Title: EIF3B, Eukaryotic translation initiation factor 3 subunit B, Macaca fascicularis

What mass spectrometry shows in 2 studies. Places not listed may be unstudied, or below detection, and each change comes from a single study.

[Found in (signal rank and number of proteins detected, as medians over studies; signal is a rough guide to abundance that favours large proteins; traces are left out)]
• cerebral cortex; #1500 of 5300 (1 study)
• spinal cord; #1600 of 5200 (1 study)
• liver; #1500 of 4300 (1 study)